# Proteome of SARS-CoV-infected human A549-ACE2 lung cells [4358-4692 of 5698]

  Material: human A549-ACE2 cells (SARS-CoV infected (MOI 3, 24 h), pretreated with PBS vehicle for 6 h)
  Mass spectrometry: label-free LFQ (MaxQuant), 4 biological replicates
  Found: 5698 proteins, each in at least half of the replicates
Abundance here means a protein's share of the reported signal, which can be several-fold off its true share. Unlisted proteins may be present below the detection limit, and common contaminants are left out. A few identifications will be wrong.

Protein XRP2 (RP2): 19 ppm; 3'-5' exoribonuclease 1 (ERI1): 19 ppm; Nucleolar and spindle-associated protein 1 (NUSAP1): 19 ppm; WD repeat-containing protein 62 (WDR62): 19 ppm; Dolichyl pyrophosphate Glc1Man9GlcNAc2 alpha-1,3-glucosyltransferase (ALG8): 19 ppm; WD repeat-containing protein 13 (WDR13): 19 ppm; Programmed cell death protein 4 (PDCD4): 19 ppm; Dual specificity mitogen-activated protein kinase kinase 7 (MAP2K7): 19 ppm; DNA dC->dU-editing enzyme APOBEC-3B (APOBEC3B): 19 ppm; Uncharacterized protein KIAA1671 (KIAA1671): 19 ppm; E3 ubiquitin-protein ligase TRIM21 (TRIM21): 19 ppm; Beta-galactosidase (GLB1): 19 ppm; Fas apoptotic inhibitory molecule 1 (FAIM): 19 ppm, detected in 3 of 4; Ubiquitin carboxyl-terminal hydrolase 28 (USP28): 19 ppm; Schlafen family member 5 (SLFN5): 19 ppm; Aftiphilin (AFTPH): 19 ppm; Centrosomal protein 43 (CEP43): 19 ppm; Peroxisomal membrane protein PEX16 (PEX16): 19 ppm, detected in 3 of 4; 2'-5'-oligoadenylate synthase 1 (OAS1): 19 ppm; Pleckstrin homology domain-containing family A member 5 (PLEKHA5): 19 ppm, detected in 3 of 4; Protein FAM234A (FAM234A): 19 ppm; PALM2-AKAP2 fusion protein (PALM2AKAP2): 19 ppm; WD repeat-containing protein 48 (WDR48): 19 ppm; SRSF protein kinase 2 (SRPK2): 19 ppm; Nuclear receptor corepressor 1 (NCOR1): 19 ppm; Delta-aminolevulinic acid dehydratase (ALAD): 19 ppm, detected in 3 of 4; Ankyrin repeat- and BTB/POZ domain-containing protein 3 (ABTB3): 19 ppm.
Ribonuclease P protein subunit p38 (RPP38): 19 ppm; Intraflagellar transport protein 25 homolog (IFT25): 19 ppm, detected in 2 of 4; Mitochondrial ubiquitin ligase activator of NFKB 1 (MUL1): 19 ppm; RNA-binding protein 6 (RBM6): 19 ppm; Seizure 6-like protein 2 (SEZ6L2): 19 ppm; Protein KTI12 homolog (KTI12): 19 ppm; Transmembrane protein 120A (TMEM120A): 19 ppm; ADP-ribosylation factor-binding protein GGA2 (GGA2): 19 ppm; Urokinase-type plasminogen activator (PLAU): 19 ppm; Pleckstrin homology domain-containing family G member 3 (PLEKHG3): 19 ppm; Dr1-associated corepressor (DRAP1): 19 ppm; Echinoderm microtubule-associated protein-like 2 (EML2): 19 ppm; Probable ATP-dependent RNA helicase DDX49 (DDX49): 19 ppm; Mitochondrial fission regulator 1 (MTFR1): 19 ppm; Vacuolar ATPase assembly protein VMA22 (VMA22): 18 ppm; Nucleolar protein 8 (NOL8): 18 ppm; Bcl-2-like protein 1 (BCL2L1): 18 ppm, detected in 3 of 4; Prostaglandin reductase 2 (PTGR2): 18 ppm; Integrator complex assembly factor WDR73 (WDR73): 18 ppm; Survival motor neuron protein (SMN1): 18 ppm; cGMP-inhibited 3',5'-cyclic phosphodiesterase 3A (PDE3A): 18 ppm, detected in 3 of 4; Biogenesis of lysosome-related organelles complex 1 subunit 4 (BLOC1S4): 18 ppm; Serine incorporator 3 (SERINC3): 18 ppm; Elongator complex protein 2 (ELP2): 18 ppm; Sodium/hydrogen exchanger 6 (SLC9A6): 18 ppm; NmrA-like family domain-containing protein 1 (NMRAL1): 18 ppm; Thymidine phosphorylase (TYMP): 18 ppm.
Lipid droplet-associated hydrolase (LDAH): 18 ppm; Phosphatidylserine lipase ABHD16A (ABHD16A): 18 ppm; Mitochondrial Rho GTPase 1 (RHOT1): 18 ppm; Deoxyguanosine kinase, mitochondrial (DGUOK): 18 ppm; N-alpha-acetyltransferase 30 (NAA30): 18 ppm; Kinesin-like protein KIF1B (KIF1B): 18 ppm; DDB1- and CUL4-associated factor 1 (DCAF1): 18 ppm; Heat shock 70 kDa protein 13 (HSPA13): 18 ppm; Bromodomain-containing protein 8 (BRD8): 18 ppm; Trafficking protein particle complex subunit 12 (TRAPPC12): 18 ppm; Protein unc-119 homolog B (UNC119B): 18 ppm; REST corepressor 1 (RCOR1): 18 ppm; Golgi phosphoprotein 3-like (GOLPH3L): 18 ppm; BAR/IMD domain-containing adapter protein 2 (BAIAP2): 18 ppm; CD276 antigen (CD276): 18 ppm; Phospholipid-transporting ATPase ABCA3 (ABCA3): 18 ppm, detected in 2 of 4; Zinc finger CCCH domain-containing protein 7A (ZC3H7A): 18 ppm; NADPH-dependent 3-demethoxyubiquinone 3-hydroxylase, mitochondrial (COQ7): 18 ppm; FERM domain-containing protein 8 (FRMD8): 18 ppm; C-type mannose receptor 2 (MRC2): 18 ppm; Inhibitor of nuclear factor kappa-B kinase subunit alpha (CHUK): 18 ppm; 3-oxoacyl-[acyl-carrier-protein] reductase (CBR4): 18 ppm; Lysosomal acid phosphatase (ACP2): 18 ppm, detected in 3 of 4; Transcription factor 12 (TCF12): 18 ppm; Kelch domain-containing protein 4 (KLHDC4): 18 ppm; ERBB receptor feedback inhibitor 1 (ERRFI1): 18 ppm; Apoptosis-stimulating of p53 protein 2 (TP53BP2): 18 ppm.
Insulin receptor substrate 1 (IRS1): 18 ppm; Splicing factor, suppressor of white-apricot homolog (SFSWAP): 18 ppm; PDZ and LIM domain protein 2 (PDLIM2): 18 ppm; Secernin-3 (SCRN3): 18 ppm; Fermitin family homolog 1 (FERMT1): 18 ppm; Collagen alpha-1(XVIII) chain (COL18A1): 18 ppm; Non-structural maintenance of chromosomes element 1 homolog (NSMCE1): 18 ppm; NOP protein chaperone 1 (NOPCHAP1): 18 ppm; Proline and serine-rich protein 2 (PROSER2): 18 ppm; CCR4-NOT transcription complex subunit 10 (CNOT10): 18 ppm; Histone deacetylase 4 (HDAC4): 18 ppm; Methenyltetrahydrofolate synthase domain-containing protein (MTHFSD): 18 ppm, detected in 3 of 4; Protein YIPF3 (YIPF3): 18 ppm; Syntaxin-3 (STX3): 18 ppm; TP53-regulated inhibitor of apoptosis 1 (TRIAP1): 18 ppm; HEAT repeat-containing protein 3 (HEATR3): 18 ppm; Pre-mRNA-splicing factor CWC22 homolog (CWC22): 18 ppm; Chromatin assembly factor 1 subunit A (CHAF1A): 18 ppm; CXXC-type zinc finger protein 1 (CXXC1): 18 ppm; Bisphosphoglycerate mutase (BPGM): 18 ppm; Tetratricopeptide repeat protein 5 (TTC5): 18 ppm; RNA-binding protein 20 (RBM20): 18 ppm, detected in 3 of 4; Dual specificity protein kinase CLK1 (CLK1): 18 ppm; Cap-specific mRNA (nucleoside-2'-O-)-methyltransferase 1 (CMTR1): 18 ppm; DnaJ homolog subfamily C member 25 (DNAJC25): 18 ppm; Mediator of RNA polymerase II transcription subunit 25 (MED25): 18 ppm; Histone-lysine N-methyltransferase SMYD3 (SMYD3): 18 ppm.
RAC-alpha serine/threonine-protein kinase (AKT1): 18 ppm; Vacuolar ATPase assembly protein VMA12 (VMA12): 18 ppm; SWI/SNF-related matrix-associated actin-dependent regulator of chromatin subfamily A-like protein 1 (SMARCAL1): 18 ppm; Retinitis pigmentosa 9 protein (RP9): 18 ppm; T-complex protein 11-like protein 1 (TCP11L1): 18 ppm; Prolyl endopeptidase-like (PREPL): 18 ppm; Polyhomeotic-like protein 3 (PHC3): 18 ppm; Calcium uptake protein 2, mitochondrial (MICU2): 18 ppm; Tudor-interacting repair regulator protein (NUDT16L1): 18 ppm; SLIT-ROBO Rho GTPase-activating protein 2 (SRGAP2): 18 ppm; Nuclear valosin-containing protein-like (NVL): 18 ppm; Mitochondrial mRNA pseudouridine synthase RPUSD3 (RPUSD3): 18 ppm; Voltage-gated potassium channel subunit beta-2 (KCNAB2): 18 ppm; Copine-2 (CPNE2): 18 ppm; Transcription factor 20 (TCF20): 18 ppm; Uncharacterized protein FLJ45252 (Q6ZSR9): 17 ppm; Metal transporter CNNM4 (CNNM4): 17 ppm; Son of sevenless homolog 1 (SOS1): 17 ppm; Semaphorin-3C (SEMA3C): 17 ppm; Histone-lysine N-methyltransferase NSD2 (NSD2): 17 ppm; Zinc finger MIZ domain-containing protein 2 (ZMIZ2/ZMIZ1): 17 ppm; Galactose-1-phosphate uridylyltransferase (GALT): 17 ppm; MIT domain-containing protein 1 (MITD1): 17 ppm, detected in 3 of 4; Intracellular hyaluronan-binding protein 4 (HABP4): 17 ppm; ATPase WRNIP1 (WRNIP1): 17 ppm; A-kinase anchor protein 10, mitochondrial (AKAP10): 17 ppm; Putative GTP-binding protein 6 (GTPBP6): 17 ppm.
F-box only protein 6 (FBXO6): 17 ppm, detected in 2 of 4; Tyrosine-protein phosphatase non-receptor type 9 (PTPN9): 17 ppm; CLK4-associating serine/arginine rich protein (CLASRP): 17 ppm; Triacylglycerol hydrolase DDHD2 (DDHD2): 17 ppm; Lipase maturation factor 2 (LMF2): 17 ppm; Protein FAM8A1 (FAM8A1): 17 ppm; 5'-nucleotidase domain-containing protein 2 (NT5DC2): 17 ppm; Polypeptide N-acetylgalactosaminyltransferase 4 (GALNT4): 17 ppm; Fos-related antigen 2 (FOSL2): 17 ppm; Ankyrin repeat and IBR domain-containing protein 1 (ANKIB1): 17 ppm, detected in 2 of 4; Ataxin-7-like protein 3B (ATXN7L3B): 17 ppm; Trafficking protein particle complex subunit 8 (TRAPPC8): 17 ppm; Cyclin-dependent kinase 2-associated protein 1 (CDK2AP1): 17 ppm; Zinc finger protein 280C (ZNF280C): 17 ppm; Glypican-6 (GPC6): 17 ppm; Histone acetyltransferase KAT8 (KAT8): 17 ppm; Remodeling and spacing factor 1 (RSF1): 17 ppm; Aprataxin (APTX): 17 ppm; N-lysine methyltransferase SMYD2 (SMYD2): 17 ppm; Diacylglycerol O-acyltransferase 1 (DGAT1): 17 ppm; Zinc finger and BTB domain-containing protein 7A (ZBTB7A): 17 ppm; Retinol dehydrogenase 14 (RDH14): 17 ppm; Rab9 effector protein with kelch motifs (RABEPK): 17 ppm; Cytoplasmic tRNA 2-thiolation protein 1 (CTU1): 17 ppm; Prolyl 3-hydroxylase 2 (P3H2): 17 ppm; Nuclear cap-binding protein subunit 3 (NCBP3): 17 ppm; Transmembrane protein 161A (TMEM161A): 17 ppm.
Death-associated protein kinase 3 (DAPK3): 17 ppm; MOB kinase activator 2 (MOB2): 17 ppm, detected in 3 of 4; Protein LLP homolog (LLPH): 17 ppm, detected in 2 of 4; Protein KIBRA (WWC1): 17 ppm; UPF0489 protein C5orf22 (C5orf22): 17 ppm; Ras GTPase-activating protein 1 (RASA1): 17 ppm; Conserved oligomeric Golgi complex subunit 1 (COG1): 17 ppm; Intersectin-1 (ITSN1): 17 ppm; DNA repair endonuclease XPF (ERCC4): 17 ppm; N-acetylglucosamine-6-phosphate deacetylase (AMDHD2): 17 ppm; RB1-inducible coiled-coil protein 1 (RB1CC1): 17 ppm; Leucine zipper transcription factor-like protein 1 (LZTFL1): 17 ppm; Opioid growth factor receptor-like protein 1 (OGFRL1): 17 ppm, detected in 3 of 4; 1-phosphatidylinositol 4,5-bisphosphate phosphodiesterase gamma-2 (PLCG2): 17 ppm; Phytanoyl-CoA dioxygenase, peroxisomal (PHYH): 17 ppm; Palmitoyltransferase ZDHHC13 (ZDHHC13): 17 ppm; Zinc finger CCCH domain-containing protein 8 (ZC3H8): 17 ppm; Actin-related protein 5 (ACTR5): 17 ppm; Peroxisomal leader peptide-processing protease (TYSND1): 17 ppm; Tumor necrosis factor alpha-induced protein 8 (TNFAIP8): 17 ppm, detected in 3 of 4; RNA/RNP complex-1-interacting phosphatase (DUSP11): 17 ppm; NAD-dependent protein deacetylase sirtuin-1 (SIRT1): 17 ppm; Pre-mRNA-processing factor 17 (CDC40): 17 ppm; Haloacid dehalogenase-like hydrolase domain-containing protein 2 (HDHD2): 17 ppm; Creatine kinase U-type, mitochondrial (CKMT1A): 17 ppm; Cyclic AMP-dependent transcription factor ATF-2 (ATF2): 17 ppm; mRNA (2'-O-methyladenosine-N(6)-)-methyltransferase (PCIF1): 17 ppm.
Cytochrome c oxidase assembly factor 1 homolog (COA1): 17 ppm; SURP and G-patch domain-containing protein 2 (SUGP2): 17 ppm; Cyclin-dependent kinase 13 (CDK13): 17 ppm; C2 domain-containing protein 5 (C2CD5): 17 ppm; Nuclear receptor 2C2-associated protein (NR2C2AP): 17 ppm, detected in 3 of 4; Dol-P-Man:Man(5)GlcNAc(2)-PP-Dol alpha-1,3-mannosyltransferase (ALG3): 17 ppm; Regulatory-associated protein of mTOR (RPTOR): 17 ppm; Protein FAM177A1 (FAM177A1): 17 ppm; Transmembrane protein 201 (TMEM201): 17 ppm; TOX high mobility group box family member 4 (TOX4): 17 ppm; Polypeptide N-acetylgalactosaminyltransferase 14 (GALNT14): 17 ppm; Lysosomal alpha-mannosidase (MAN2B1): 17 ppm; Histone-lysine N-methyltransferase SETD2 (SETD2): 17 ppm, detected in 3 of 4; Wings apart-like protein homolog (WAPL): 17 ppm; Serine/threonine-protein kinase ATR (ATR): 17 ppm; Kinesin-like protein KIF14 (KIF14): 17 ppm; Propionyl-CoA carboxylase alpha chain, mitochondrial (PCCA): 17 ppm; Condensin-2 complex subunit G2 (NCAPG2): 17 ppm; Serine protease HTRA1 (HTRA1): 17 ppm; Argininosuccinate lyase (ASL): 17 ppm; Ubiquitin-associated domain-containing protein 2 (UBAC2): 17 ppm; Uroporphyrinogen-III synthase (Mgu): 17 ppm; Protein KRI1 homolog (KRI1): 17 ppm; Catenin alpha-2 (CTNNA2): 17 ppm; Ubiquitin-conjugating enzyme E2 E1 (UBE2E1): 17 ppm, detected in 2 of 4; TRPM8 channel-associated factor 1 (TCAF1): 17 ppm; Protein UXT (UXT): 17 ppm.
Transcriptional enhancer factor TEF-1 (TEAD1): 17 ppm; SH3 domain-containing protein 19 (SH3D19): 17 ppm; Vacuolar-sorting protein SNF8 (SNF8): 17 ppm; Nucleolar MIF4G domain-containing protein 1 (NOM1): 17 ppm; RNA polymerase II-associated protein 1 (RPAP1): 16 ppm; Pre-mRNA-splicing regulator WTAP (WTAP): 16 ppm; Arf-GAP with Rho-GAP domain, ANK repeat and PH domain-containing protein 1 (ARAP1): 16 ppm; RISC-loading complex subunit TARBP2 (TARBP2): 16 ppm; UPF0461 protein C5orf24 (C5orf24): 16 ppm, detected in 3 of 4; Zinc finger HIT domain-containing protein 3 (ZNHIT3): 16 ppm, detected in 3 of 4; HAUS augmin-like complex subunit 5 (HAUS5): 16 ppm; Transcription initiation factor TFIID subunit 4 (TAF4): 16 ppm; Glycine cleavage system H protein, mitochondrial (GCSH): 16 ppm; mRNA decay activator protein ZFP36L2 (ZFP36L2): 16 ppm; Tyrosine-protein phosphatase non-receptor type 6 (PTPN6): 16 ppm; UBX domain-containing protein 6 (UBXN6): 16 ppm; E2F-associated phosphoprotein (EAPP): 16 ppm, detected in 3 of 4; E3 ubiquitin-protein ligase RNF25 (RNF25): 16 ppm; Ubiquitin carboxyl-terminal hydrolase 33 (USP33): 16 ppm; Small ribosomal subunit protein mS37 (CHCHD1): 16 ppm; Cilia- and flagella-associated protein 298 (CFAP298): 16 ppm; Serine/Arginine-related protein 53 (RSRC1): 16 ppm, detected in 3 of 4; Prostaglandin F2 receptor negative regulator (PTGFRN): 16 ppm; Mediator of DNA damage checkpoint protein 1 (MDC1): 16 ppm; TELO2-interacting protein 2 (TTI2): 16 ppm; EPM2A-interacting protein 1 (EPM2AIP1): 16 ppm; Histone chaperone ASF1B (ASF1B): 16 ppm.
Zinc finger protein 668 (ZNF668): 16 ppm; Signal transducer and activator of transcription 5B (STAT5B/STAT5A): 16 ppm; UDP-N-acetylhexosamine pyrophosphorylase (UAP1): 16 ppm; Ankyrin repeat and MYND domain-containing protein 2 (ANKMY2): 16 ppm, detected in 3 of 4; Zinc transporter 6 (SLC30A6): 16 ppm; Methyltransferase-like 26 (METTL26): 16 ppm, detected in 3 of 4; Protoporphyrinogen oxidase (PPOX): 16 ppm; WD repeat-containing protein 81 (WDR81): 16 ppm; NFX1-type zinc finger-containing protein 1 (ZNFX1): 16 ppm; Structural maintenance of chromosomes protein 6 (SMC6): 16 ppm; Elongator complex protein 5 (ELP5): 16 ppm; Structural maintenance of chromosomes protein 5 (SMC5): 16 ppm; Protein SCAF11 (SCAF11): 16 ppm; Peroxisomal membrane protein PEX13 (PEX13): 16 ppm; Deoxyribonuclease TATDN3 (TATDN3): 16 ppm; E3 ubiquitin-protein ligase UBR2 (UBR2): 16 ppm; Chromosome transmission fidelity protein 18 homolog (CHTF18): 16 ppm; Beta-1,3-galactosyl-O-glycosyl-glycoprotein beta-1,6-N-acetylglucosaminyltransferase 3 (GCNT3): 16 ppm; Mitotic deacetylase-associated SANT domain protein (MIDEAS): 16 ppm; E3 ubiquitin-protein ligase TRIM33 (TRIM33): 16 ppm; Kinesin-like protein KIF3A (KIF3A): 16 ppm; E3 ubiquitin-protein ligase CBL (CBL): 16 ppm; Zinc finger protein 24 (ZNF24): 16 ppm; Nucleotide exchange factor SIL1 (SIL1): 16 ppm; Mitochondrial ornithine transporter 1 (SLC25A15): 16 ppm; RelA-associated inhibitor (PPP1R13L): 16 ppm; mRNA-decapping enzyme 1B (DCP1B): 16 ppm.
Peptidyl-prolyl cis-trans isomerase C (PPIC): 16 ppm; Serine/threonine-protein phosphatase 4 regulatory subunit 3B (PPP4R3B): 16 ppm; ASNSD1 upstream open reading frame protein (ASDURF): 16 ppm; tRNA (adenine(58)-N(1))-methyltransferase, mitochondrial (TRMT61B): 16 ppm; Deoxynucleoside triphosphate triphosphohydrolase SAMHD1 (SAMHD1): 16 ppm; Uncharacterized protein KIAA2013 (KIAA2013): 16 ppm; Serine/threonine-protein kinase Nek7 (NEK7): 16 ppm; Phospholipase D1 (PLD1): 16 ppm; 2-oxoadipate dehydrogenase complex component E1 (DHTKD1): 16 ppm, detected in 3 of 4; Eukaryotic elongation factor 2 kinase (EEF2K): 16 ppm; Non-structural maintenance of chromosomes element 3 homolog (NSMCE3): 16 ppm; S1 RNA-binding domain-containing protein 1 (SRBD1): 16 ppm; Proline-rich protein 12 (PRR12): 16 ppm; Chondroitin sulfate N-acetylgalactosaminyltransferase 1 (CSGALNACT1): 16 ppm; Probable ATP-dependent RNA helicase DDX59 (DDX59): 16 ppm; Mitofusin-1 (MFN1): 16 ppm; Activating signal cointegrator 1 complex subunit 1 (ASCC1): 16 ppm; Kinesin-like protein KIF20A (KIF20A): 16 ppm; Induced myeloid leukemia cell differentiation protein Mcl-1 (MCL1): 16 ppm; Mitotic checkpoint serine/threonine-protein kinase BUB1 beta (BUB1B): 16 ppm; Oxysterol-binding protein-related protein 11 (OSBPL11): 16 ppm; Dimethyladenosine transferase 1, mitochondrial (TFB1M): 16 ppm; Sorting nexin-18 (SNX18): 16 ppm; AN1-type zinc finger protein 1 (ZFAND1): 16 ppm, detected in 3 of 4; Nucleus accumbens-associated protein 1 (NACC1): 16 ppm; Ribonuclease P protein subunit p21 (RPP21): 16 ppm; Methyltransferase HEMK2 (HEMK2): 16 ppm.
Contactin-associated protein-like 3 (CNTNAP3/CNTNAP3B): 16 ppm; Syntaxin-10 (STX10): 16 ppm, detected in 3 of 4; ADP-ribosylation factor-like protein 4C (ARL4C): 16 ppm; Centrosomal protein of 97 kDa (CEP97): 16 ppm; Zinc finger ZZ-type and EF-hand domain-containing protein 1 (ZZEF1): 16 ppm; Microprocessor complex subunit DGCR8 (DGCR8): 16 ppm; DNA-directed primase/polymerase protein (PRIMPOL): 16 ppm, detected in 3 of 4; Sialidase-1 (NEU1): 16 ppm; Small ribosomal subunit protein uS15m (MRPS15): 16 ppm; Rho guanine nucleotide exchange factor 2 (ARHGEF2): 16 ppm; Cyclic GMP-AMP synthase (CGAS): 16 ppm; FAD-linked sulfhydryl oxidase ALR (GFER): 16 ppm; RING-type E3 ubiquitin-protein ligase PPIL2 (PPIL2): 16 ppm; Armadillo repeat-containing X-linked protein 3 (ARMCX3): 16 ppm; Zinc finger MYM-type protein 3 (ZMYM3): 16 ppm; Pre-mRNA-splicing factor SLU7 (SLU7): 16 ppm; Epsin-2 (EPN2): 16 ppm; Tissue factor pathway inhibitor (TFPI): 16 ppm; Liver carboxylesterase 1 (CES1): 16 ppm; Liprin-beta-2 (PPFIBP2): 16 ppm; HEAT repeat-containing protein 6 (HEATR6): 16 ppm; Constitutive coactivator of PPAR-gamma-like protein 2 (FAM120C): 16 ppm; Epithelial cell adhesion molecule (EPCAM): 16 ppm; Integrator complex subunit 9 (INTS9): 16 ppm; Methionine-R-sulfoxide reductase B2, mitochondrial (MSRB2): 16 ppm; WD repeat-containing protein 91 (WDR91): 16 ppm; Mitochondrial import inner membrane translocase subunit TIM14 (DNAJC19): 16 ppm, detected in 3 of 4.
Cell division cycle protein 20 homolog (CDC20): 15 ppm; Conserved oligomeric Golgi complex subunit 8 (COG8): 15 ppm; Voltage-dependent calcium channel subunit alpha-2/delta-1 (CACNA2D1): 15 ppm; Integrator complex subunit 2 (INTS2): 15 ppm; Receptor-type tyrosine-protein phosphatase mu (PTPRM): 15 ppm; GDP-D-glucose phosphorylase 1 (GDPGP1): 15 ppm; Mitochondrial import inner membrane translocase subunit Tim17-A (TIMM17A): 15 ppm, detected in 2 of 4; CDK-activating kinase assembly factor MAT1 (MNAT1): 15 ppm, detected in 3 of 4; Eukaryotic translation initiation factor 4E transporter (EIF4ENIF1): 15 ppm; Dynamin-binding protein (DNMBP): 15 ppm; Neurobeachin (NBEA): 15 ppm.